## Arabidopsis thaliana At5g19110, Eukaryotic aspartyl protease family protein [AT5G19110]

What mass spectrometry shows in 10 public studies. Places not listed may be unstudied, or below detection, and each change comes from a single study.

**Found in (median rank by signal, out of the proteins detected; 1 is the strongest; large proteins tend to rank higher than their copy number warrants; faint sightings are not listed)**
cultured cells [rank 850 of 4700 (2 studies, 750 to 950)]
root [rank 1500 of 6600 (3 studies, 170 to 1600)]
seed [rank 3200 of 7800 (1 study)]
leaf [rank 2500 of 4300 (1 study)]
whole plant [rank 4100 of 10000 (1 study)]
seedling [rank 3000 of 5000 (1 study)]

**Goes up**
seedlings of Arabidopsis thaliana Col-0; 150 mM NaCl for 2 days vs untreated, in Col-0: quantified only in Col-0 salt (n=3)

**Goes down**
roots of 11-day-old Arabidopsis thaliana seedlings; 10 mM KNO3 vs 1 mM KNO3, in nlp7 mutant: 1.8× (n=4)
roots of 14-day-old Arabidopsis thaliana seedlings grown on MS Gelzan plates; proUBQ10::sfGFP-MfnG (OMY-producing) vs wild type: 1.9× (n=3)
whole seedlings of Arabidopsis thaliana Col-0 grown 3 days in the dark; 96 h white light vs 0 h (etiolated): 2.7× (n=3)